**Glutamate dehydrogenase 1, mitochondrial (GLUD1), Equus caballus**

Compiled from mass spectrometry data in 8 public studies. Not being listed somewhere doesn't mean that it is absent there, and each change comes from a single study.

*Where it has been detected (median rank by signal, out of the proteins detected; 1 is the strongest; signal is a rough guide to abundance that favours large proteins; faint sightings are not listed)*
• myofibroblasts	no. 98 of 3200 (1 study)
• right atrium	no. 110 of 3000 (1 study)
• left atrium	no. 130 of 2800 (2 studies, 120 to 140)
• left ventricle	no. 140 of 2700 (1 study)
• superficial digital flexor tendon	no. 340 of 4600 (1 study)
• common digital extensor tendon	no. 310 of 3800 (1 study)
• deep digital flexor tendon	no. 350 of 3900 (1 study)
• yolk sac fluid	no. 150 of 660 (1 study)
• endometrium	no. 310 of 2000 (1 study)
• dental pulp	no. 300 of 880 (1 study)
• articular cartilage	no. 630 of 3000 (1 study)